Cellulose synthase-like protein D3 (CSLD3) in Arabidopsis thaliana

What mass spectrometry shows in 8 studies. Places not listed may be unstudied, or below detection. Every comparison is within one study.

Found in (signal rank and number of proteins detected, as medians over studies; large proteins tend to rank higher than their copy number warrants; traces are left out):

root [no. 1500 of 6200 (4 studies, 530 to 2700)]
whole plant [no. 3900 of 10000 (1 study)]
seedling [no. 3200 of 5000 (1 study)]

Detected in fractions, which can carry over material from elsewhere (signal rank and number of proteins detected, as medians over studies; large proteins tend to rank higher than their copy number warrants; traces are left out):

cultured cells, clathrin-coated vesicles [no. 740 of 3400 (1 study)]

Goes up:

Arabidopsis thaliana Col-0 plants | nitrogen starvation vs control with nitrogen | 6.7-fold (n=4)

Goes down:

whole seedlings of Arabidopsis thaliana Col-0 grown 3 days in the dark | 24 h white light vs 0 h (etiolated) | 2.7-fold (n=3)
whole seedlings of Arabidopsis thaliana Col-0 grown 3 days in the dark | 48 h white light vs 0 h (etiolated) | 3.7-fold (n=3)
whole seedlings of Arabidopsis thaliana Col-0 grown 3 days in the dark | 72 h white light vs 0 h (etiolated) | 5.2-fold (n=3)
whole seedlings of Arabidopsis thaliana Col-0 grown 3 days in the dark | 96 h white light vs 0 h (etiolated) | 6-fold (n=3)
Arabidopsis thaliana Col-0 plants | carbon starvation vs control with carbon | quantified only in control (n=4)